PDH1, Probable 2-methylcitrate dehydratase, Saccharomyces cerevisiae

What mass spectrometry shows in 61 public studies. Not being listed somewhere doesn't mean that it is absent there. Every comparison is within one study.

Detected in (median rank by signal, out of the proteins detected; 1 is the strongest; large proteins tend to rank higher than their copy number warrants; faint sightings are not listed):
  meiotic cells	rank 74 of 2600 (1 study)
  cultured cells	rank 740 of 3000 (42 studies, middle half 320 to 1300)
  colonies	rank 1500 of 2500 (1 study)

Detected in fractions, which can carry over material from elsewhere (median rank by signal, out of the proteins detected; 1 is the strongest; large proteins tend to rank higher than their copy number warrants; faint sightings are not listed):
  cultured cells, mitochondria	rank 97 of 2000 (6 studies, 61 to 360)
  cultured cells, chromatin	rank 1100 of 4600 (1 study)

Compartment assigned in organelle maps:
  cytosol	yeast cells

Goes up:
  rpn4 deletion vs wild type, both untreated, in wild-type Saccharomyces cerevisiae cells grown in SCD medium: 5.8-fold (n=4)
  Hsf1 depletion with Msn2/Msn4 deletion vs control strain, at 37 °C for 30 min, in Saccharomyces cerevisiae anchor-away strain cells: 2.5-fold (n=3)
  Hsf1 depletion with Msn2/Msn4 deletion vs control strain, at 42 °C for 30 min, in Saccharomyces cerevisiae anchor-away strain cells: 2.5-fold (n=3)
  5 h vs 0 h in sporulation medium, in diploid SK1 budding yeast cells: 2.1-fold (n=3)
  10 h vs 0 h in sporulation medium, in diploid SK1 budding yeast cells: 2-fold (n=3)
  ubc4 deletion vs wild type, in exponentially growing Saccharomyces cerevisiae W303 cells in YEPD medium at 25 °C: 1.4-fold (n=3)
  4 h at 37 °C vs 25 °C, wild type, in BY4741 yeast cells grown in glycerol medium: 3.2-fold (n=4)
  48 h vs 24 h of growth, wild type, in Saccharomyces cerevisiae whole-cell lysates from liquid culture: 9.4-fold (n=4)
  2 h glycerol at 37°C vs glucose, wild type, in Saccharomyces cerevisiae BY4741 cells: 7.5-fold (n=4)
  ethanol vs glucose as carbon source, wild type, in Saccharomyces cerevisiae cells: 400-fold (n=4)
  oleate vs glucose as carbon source, in whole cells of Saccharomyces cerevisiae strain BY4741: 51-fold (n=4)
  glucose starvation in SC medium for 20 h vs exponential growth in glucose medium, in haploid Saccharomyces cerevisiae cells grown in SCD medium: 3.6-fold (n=4)

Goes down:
  nitrogen limitation (C/N 30) vs carbon limitation, in Saccharomyces cerevisiae chemostat cultures at dilution rate 0.2 per hour: 3.5-fold (n=2)
  nitrogen limitation (C/N 50) vs carbon limitation, in Saccharomyces cerevisiae chemostat cultures at dilution rate 0.2 per hour: 7-fold (n=2)
  nitrogen limitation (C/N 115) vs carbon limitation, in Saccharomyces cerevisiae chemostat cultures at dilution rate 0.2 per hour: 9.8-fold (n=2)
  12 °C vs 30 °C, in Saccharomyces cerevisiae bioethanol strain Ethanol Red grown in anaerobic glucose-limited chemostats: 3.4-fold (n=3)
  2 h recovery vs YPE growth, wild type, in Saccharomyces cerevisiae cells: 1.7-fold (n=3)
  antimycin A vs no antimycin A, 20 h glucose starvation, in haploid Saccharomyces cerevisiae cells grown in SCD medium: 3.6-fold (n=4)

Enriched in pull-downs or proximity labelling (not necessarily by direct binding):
  HA-PUB1 mutant N pull-down vs background control pull-down, in anti-HA pull-downs from Saccharomyces cerevisiae cell lysates: quantified only in PUB1 mutant N (n=5)
  Psd1-His vs untagged wild type, in Psd1-His containing complexes from mitochondria of Saccharomyces cerevisiae: 2.9-fold (n=4)
  intermembrane space APEX vs no APEX, wild type, in streptavidin pull-downs of biotinylated proteins from isolated mitochondria of Saccharomyces cerevisiae: 4.7-fold (n=4)

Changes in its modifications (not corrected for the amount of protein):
  T51 phosphorylation (Q12428): nitrogen starvation vs exponential growth, wild type, in Saccharomyces cerevisiae wild-type cells grown in synthetic dextrose complete medium: 1.7-fold lower (n=6)